## Compounds identified in dissolved organic matter from San Diego beach seawater, December 2017

Seawater was collected at San Diego beaches in December 2017. Its dissolved organic matter was concentrated by solid-phase extraction on PPL, a styrene-divinylbenzene resin that retains a broad range of moderately polar organic molecules. The extracts were analysed by untargeted LC-MS/MS, and compounds were named by matching their fragment spectra to reference libraries.

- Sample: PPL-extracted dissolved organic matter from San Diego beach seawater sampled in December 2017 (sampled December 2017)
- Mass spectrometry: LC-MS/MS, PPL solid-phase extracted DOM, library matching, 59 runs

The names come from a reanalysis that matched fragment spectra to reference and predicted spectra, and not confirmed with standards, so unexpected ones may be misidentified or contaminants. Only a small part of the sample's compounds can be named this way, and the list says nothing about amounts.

Molecule,Runs seen in
Loliolide,59/59
Dihydroactinidiolide,58/59
Domoic acid,42/59
Coelenteramide,33/59
Palythine,4/59
S-Adenosylhomocysteine,4/59

Loliolide and dihydroactinidiolide, both breakdown products of algal carotenoids, were identified in nearly every run. Other matches point to marine sources: domoic acid is the neurotoxin made by Pseudo-nitzschia diatoms, palythine is a mycosporine-like amino acid that algae and corals use as a UV screen, and coelenteramide is left behind when coelenterazine emits light in bioluminescent organisms. The runs are technical replicates, so they are repeated measurements and not independent samples. Spectral library matches are tentative identifications, not confirmed with standards.